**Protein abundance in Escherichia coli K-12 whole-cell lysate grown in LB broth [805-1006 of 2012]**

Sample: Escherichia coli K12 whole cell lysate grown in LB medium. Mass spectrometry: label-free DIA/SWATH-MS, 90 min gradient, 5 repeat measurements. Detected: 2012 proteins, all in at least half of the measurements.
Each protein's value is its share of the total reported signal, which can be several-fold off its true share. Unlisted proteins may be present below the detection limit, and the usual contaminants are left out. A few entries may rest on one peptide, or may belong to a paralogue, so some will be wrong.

805. Uncharacterized HTH-type transcriptional regulator YciT (yciT) — 91 ppm
806. Type II NADH:quinone oxidoreductase (ndh) — 91 ppm
807. Multidrug resistance protein MdtE (mdtE) — 91 ppm
808. Ribosomal RNA small subunit methyltransferase C (rsmC) — 90 ppm
809. UPF0253 protein YaeP (yaeP) — 90 ppm
810. 6-phospho-beta-glucosidase BglA (bglA) — 90 ppm
811. Ribosomal large subunit pseudouridine synthase B (rluB) — 90 ppm
812. Arabinose 5-phosphate isomerase KdsD (kdsD) — 89 ppm
813. Uncharacterized lipoprotein YdcL (ydcL) — 89 ppm
814. Transcriptional repressor MprA (mprA) — 88 ppm
815. Glucosamine-6-phosphate deaminase (nagB) — 88 ppm
816. Ubiquinone/menaquinone biosynthesis C-methyltransferase UbiE (ubiE) — 88 ppm
817. HTH-type transcriptional repressor FabR (fabR) — 88 ppm
818. Stringent starvation protein B (sspB) — 88 ppm
819. Lipoprotein 28 (nlpA) — 87 ppm
820. NADH-quinone oxidoreductase subunit L (nuoL) — 86 ppm
821. Penicillin-binding protein activator LpoB (lpoB) — 86 ppm
822. Magnesium and cobalt efflux protein CorC (corC) — 86 ppm
823. Pyrroline-5-carboxylate reductase (proC) — 85 ppm
824. Molybdopterin adenylyltransferase (mog) — 85 ppm
825. Cold shock protein CspA (cspA) — 85 ppm
826. NMN amidohydrolase-like protein YfaY (yfaY) — 85 ppm
827. D-serine/D-alanine/glycine transporter (cycA) — 85 ppm
828. Aldehyde dehydrogenase B (aldB) — 85 ppm
829. GTPase Der (der) — 84 ppm
830. Guanylate kinase (gmk) — 84 ppm
831. PTS system mannose-specific EIID component (manZ) — 84 ppm
832. Valine--pyruvate aminotransferase (avtA) — 84 ppm
833. Pyruvate dehydrogenase [ubiquinone] (poxB) — 83 ppm
834. Uncharacterized protein YggL (yggL) — 83 ppm
835. Magnesium transport protein CorA (corA) — 83 ppm
836. Threonylcarbamoyl-AMP synthase (tsaC) — 83 ppm
837. Porphobilinogen deaminase (hemC) — 83 ppm
838. Type I restriction enzyme EcoKI methylase subunit (hsdM) — 83 ppm
839. UDP-N-acetylglucosamine--N-acetylmuramyl-(pentapeptide) pyrophosphoryl-undecaprenol N-acetylglucosamine transferase (murG) — 83 ppm
840. Large-conductance mechanosensitive channel (mscL) — 82 ppm
841. Protein tas (tas) — 82 ppm
842. UPF0339 protein YegP (yegP) — 82 ppm
843. Protease HtpX (htpX) — 82 ppm
844. Uncharacterized GST-like protein YibF (yibF) — 82 ppm
845. Intermembrane phospholipid transport system binding protein MlaC (mlaC) — 82 ppm
846. Anaerobic ribonucleoside-triphosphate reductase (nrdD) — 81 ppm
847. Protein YcgL (ycgL) — 81 ppm
848. Chorismate synthase (aroC) — 81 ppm
849. Ribosomal RNA large subunit methyltransferase E (rlmE) — 80 ppm
850. Uncharacterized protein YfeY (yfeY) — 80 ppm
851. Protein YrdA (yrdA) — 80 ppm
852. 2-hydroxy-3-oxopropionate reductase (garR) — 80 ppm
853. D-glycero-beta-D-manno-heptose-1,7-bisphosphate 7-phosphatase (gmhB) — 80 ppm
854. Tol-Pal system protein TolQ (tolQ) — 80 ppm
855. Riboflavin biosynthesis protein RibD (ribD) — 79 ppm
856. Lipoprotein-releasing system ATP-binding protein LolD (lolD) — 79 ppm
857. Disulfide-bond oxidoreductase YghU (yghU) — 79 ppm
858. CDP-diacylglycerol--serine O-phosphatidyltransferase PssA (pssA) — 79 ppm
859. Ancillary SecYEG translocon subunit (yfgM) — 79 ppm
860. Iron-binding protein IscA (iscA) — 78 ppm
861. UPF0301 protein YqgE (yqgE) — 78 ppm
862. Sulfate adenylyltransferase subunit 1 (cysN) — 78 ppm
863. Thymidylate synthase (thyA) — 78 ppm
864. Multiphosphoryl transfer protein (fruB) — 78 ppm
865. Truncated inactive ribonuclease PH (rph) — 78 ppm
866. DNA ligase (ligA) — 77 ppm
867. UDP-3-O-acyl-N-acetylglucosamine deacetylase (lpxC) — 77 ppm
868. D-allose-binding periplasmic protein (alsB) — 77 ppm
869. 3-phosphoshikimate 1-carboxyvinyltransferase (aroA) — 77 ppm
870. Uncharacterized oxidoreductase YhhX (yhhX) — 77 ppm
871. Large ribosomal RNA subunit accumulation protein YceD (yceD) — 77 ppm
872. Protein YebF (yebF) — 77 ppm
873. UDP-N-acetylmuramoylalanine--D-glutamate ligase (murD) — 77 ppm
874. Uncharacterized ABC transporter ATP-binding protein YadG (yadG) — 76 ppm
875. UDP-N-acetyl-D-mannosamine dehydrogenase (wecC) — 76 ppm
876. Ribosome maturation factor RimP (rimP) — 75 ppm
877. Glycerol dehydrogenase (gldA) — 75 ppm
878. Hydroxycarboxylate dehydrogenase B (hcxB) — 75 ppm
879. NAD-dependent protein deacylase (cobB) — 75 ppm
880. Thiamine-monophosphate kinase (thiL) — 75 ppm
881. Probable phosphatase YcdX (ycdX) — 75 ppm
882. 1,4-dihydroxy-2-naphthoyl-CoA hydrolase (menI) — 74 ppm
883. Transcriptional repressor NrdR (nrdR) — 74 ppm
884. Phage shock protein A (pspA) — 74 ppm
885. DNA polymerase III subunit tau (dnaX) — 73 ppm
886. Metalloprotease LoiP (loiP) — 73 ppm
887. Transcription-repair-coupling factor (mfd) — 73 ppm
888. Methylglyoxal synthase (mgsA) — 73 ppm
889. Quinoprotein glucose dehydrogenase (gcd) — 73 ppm
890. Dihydrofolate synthase/folylpolyglutamate synthase (folC) — 73 ppm
891. UDP-N-acetylmuramoyl-L-alanyl-D-glutamate--2,6-diaminopimelate ligase (murE) — 73 ppm
892. Octaprenyl diphosphate synthase (ispB) — 73 ppm
893. Septum site-determining protein MinC (minC) — 72 ppm
894. Phosphoadenosine 5'-phosphosulfate reductase (cysH) — 72 ppm
895. 3-octaprenyl-4-hydroxybenzoate carboxy-lyase (ubiD) — 72 ppm
896. Uncharacterized protein YaiW (yaiW) — 71 ppm
897. Small heat shock protein IbpA (ibpA) — 71 ppm
898. N-methyl-L-tryptophan oxidase (solA) — 71 ppm
899. NADH-quinone oxidoreductase subunit H (nuoH) — 71 ppm
900. Putative acyl-CoA thioester hydrolase YbhC (ybhC) — 71 ppm
901. 5-oxoprolinase subunit B (pxpB) — 71 ppm
902. ATP-dependent protease subunit HslV (hslV) — 71 ppm
903. Probable HTH-type transcriptional regulator YhaJ (yhaJ) — 70 ppm
904. Cell division protein ZapA (zapA) — 70 ppm
905. UvrABC system protein A (uvrA) — 70 ppm
906. Glycerol-3-phosphate regulon repressor (glpR) — 70 ppm
907. HTH-type transcriptional regulator ArgP (argP) — 70 ppm
908. RNA polymerase-associated protein RapA (rapA) — 69 ppm
909. Sigma-E factor regulatory protein RseB (rseB) — 69 ppm
910. Uncharacterized protein YidR (yidR) — 69 ppm
911. RNA polymerase sigma-54 factor (rpoN) — 69 ppm
912. Zinc chaperone YjiA (yjiA) — 69 ppm
913. Flavodoxin YqcA (yqcA) — 69 ppm
914. GTPase HflX (hflX) — 68 ppm
915. Spermidine/putrescine import ATP-binding protein PotA (potA) — 68 ppm
916. Tol-Pal system protein TolR (tolR) — 68 ppm
917. L-cystine transporter TcyP (tcyP) — 68 ppm
918. Trk system potassium uptake protein TrkA (trkA) — 67 ppm
919. Thymidine phosphorylase (deoA) — 67 ppm
920. DNA-binding protein Fis (fis) — 67 ppm
921. Thiosulfate sulfurtransferase PspE (pspE) — 67 ppm
922. L-asparaginase 1 (ansA) — 67 ppm
923. Endolytic peptidoglycan transglycosylase RlpA (rlpA) — 67 ppm
924. Putative glycosyltransferase WbbK (wbbK) — 66 ppm
925. Protein YhjJ (yhjJ) — 66 ppm
926. Chromosome partition protein MukE (mukE) — 66 ppm
927. Protein YdcF (ydcF) — 66 ppm
928. NADPH-dependent 7-cyano-7-deazaguanine reductase (queF) — 66 ppm
929. Serine transporter SdaC (sdaC) — 65 ppm
930. Lactaldehyde reductase (fucO) — 65 ppm
931. Constitutive ornithine decarboxylase (speC) — 65 ppm
932. PEP-dependent dihydroxyacetone kinase, ADP-binding subunit DhaL (dhaL) — 65 ppm
933. Molybdopterin-synthase adenylyltransferase (moeB) — 65 ppm
934. HTH-type transcriptional regulatory protein TyrR (tyrR) — 65 ppm
935. Protein SseB (sseB) — 64 ppm
936. Probable L,D-transpeptidase YnhG (ynhG) — 64 ppm
937. Transcriptional regulatory protein BaeR (baeR) — 64 ppm
938. Uncharacterized protein YecJ (yecJ) — 64 ppm
939. Pyridoxine/pyridoxal/pyridoxamine kinase (pdxK) — 63 ppm
940. HTH-type transcriptional repressor RspR (rspR) — 63 ppm
941. Cytidine deaminase (cdd) — 62 ppm
942. Ribose import permease protein RbsC (rbsC) — 61 ppm
943. Arginine transport ATP-binding protein ArtP (artP) — 61 ppm
944. Putative monooxygenase YdhR (ydhR) — 60 ppm
945. Uncharacterized protein YccU (yccU) — 60 ppm
946. NADPH-dependent curcumin reductase (curA) — 60 ppm
947. tRNA N6-adenosine threonylcarbamoyltransferase (tsaD) — 60 ppm
948. Fructose-1,6-bisphosphatase 1 class 2 (glpX) — 60 ppm
949. HTH-type transcriptional regulator YjdC (yjdC) — 59 ppm
950. Protein YceI (yceI) — 59 ppm
951. ADP compounds hydrolase NudE (nudE) — 59 ppm
952. Ribosomal protein S12 methylthiotransferase accessory factor YcaO (ycaO) — 59 ppm
953. Zinc/cadmium/lead-transporting P-type ATPase (zntA) — 59 ppm
954. Ribosomal RNA small subunit methyltransferase A (rsmA) — 59 ppm
955. Iron uptake system component EfeO (efeO) — 59 ppm
956. Inorganic triphosphatase (ygiF) — 59 ppm
957. Outer membrane lipoprotein RcsF (rcsF) — 59 ppm
958. Methionine synthase (metH) — 58 ppm
959. Motility protein B (motB) — 58 ppm
960. Acyl-CoA thioester hydrolase YciA (yciA) — 58 ppm
961. Sugar phosphatase YidA (yidA) — 58 ppm
962. Uncharacterized lipoprotein YceB (yceB) — 58 ppm
963. Putative HNH nuclease YajD (yajD) — 57 ppm
964. DNA-binding and peroxide stress resistance protein YaaA (yaaA) — 57 ppm
965. Uncharacterized protein YheO (yheO) — 57 ppm
966. UvrABC system protein B (uvrB) — 57 ppm
967. Aerobic respiration control sensor protein ArcB (arcB) — 56 ppm
968. Fe(3+) dicitrate transport protein FecA (fecA) — 56 ppm
969. Uncharacterized protein YibL (yibL) — 56 ppm
970. Glutamate-pyruvate aminotransferase AlaA (alaA) — 56 ppm
971. Trehalose-6-phosphate synthase (otsA) — 56 ppm
972. Sec-independent protein translocase protein TatA (tatA) — 56 ppm
973. Delta-aminolevulinic acid dehydratase (hemB) — 55 ppm
974. N-acetylneuraminate lyase (nanA) — 55 ppm
975. Exodeoxyribonuclease I (sbcB) — 55 ppm
976. Protein QmcA (qmcA) — 55 ppm
977. Class B acid phosphatase (aphA) — 55 ppm
978. tRNA pseudouridine synthase D (truD) — 55 ppm
979. LPS-assembly lipoprotein LptE (lptE) — 55 ppm
980. tRNA-dihydrouridine(20/20a) synthase (dusA) — 55 ppm
981. Cell division protein FtsX (ftsX) — 55 ppm
982. tRNA threonylcarbamoyladenosine biosynthesis protein TsaE (tsaE) — 54 ppm
983. Epimerase family protein YfcH (yfcH) — 54 ppm
984. Diaminopimelate epimerase (dapF) — 54 ppm
985. Uncharacterized transcriptional regulator YjhU (yjhU) — 54 ppm
986. N-ethylmaleimide reductase (nemA) — 54 ppm
987. Signal peptidase I (lepB) — 53 ppm
988. 7-cyano-7-deazaguanine synthase (queC) — 53 ppm
989. Type IV methyl-directed restriction enzyme EcoKMrr (mrr) — 53 ppm
990. Outer membrane protein assembly factor BamE (bamE) — 53 ppm
991. 3,4-dihydroxy-2-butanone 4-phosphate synthase (ribB) — 53 ppm
992. Small ribosomal subunit biogenesis GTPase RsgA (rsgA) — 53 ppm
993. Anti-adapter protein IraP (iraP) — 53 ppm
994. Dihydrofolate reductase (folA) — 52 ppm
995. Nicotinate-nucleotide pyrophosphorylase [carboxylating] (nadC) — 52 ppm
996. tRNA sulfurtransferase (thiI) — 52 ppm
997. Nucleoid occlusion factor SlmA (slmA) — 51 ppm
998. Putative selenoprotein YdfZ (ydfZ) — 51 ppm
999. L-cystine-binding protein TcyJ (tcyJ) — 51 ppm
1000. D-xylose-binding periplasmic protein (xylF) — 51 ppm
1001. Uroporphyrinogen decarboxylase (hemE) — 51 ppm
1002. Arabinose 5-phosphate isomerase GutQ (gutQ) — 51 ppm
1003. Probable ATP-binding protein YheS (yheS) — 51 ppm
1004. Bifunctional protein TrpGD (trpGD) — 51 ppm
1005. Peptide methionine sulfoxide reductase MsrB (msrB) — 51 ppm
1006. High frequency lysogenization protein HflD (hflD) — 51 ppm